# Uncharacterized amino-acid permease C460.01c (SPBC460.01c) in Schizosaccharomyces pombe [B5BP45]

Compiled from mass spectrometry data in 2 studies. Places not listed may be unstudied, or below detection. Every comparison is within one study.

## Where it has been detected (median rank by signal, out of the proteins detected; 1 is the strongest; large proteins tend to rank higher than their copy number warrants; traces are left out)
cultured cells | #2400 of 3600 (1 study)

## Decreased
phosphate-free medium for 8 h vs before starvation — Schizosaccharomyces pombe whole-cell lysates — 1.6-fold
phosphate-free medium for 12 h vs before starvation — Schizosaccharomyces pombe whole-cell lysates — 1.5-fold
phosphate-free medium for 24 h vs before starvation — Schizosaccharomyces pombe whole-cell lysates — 1.7-fold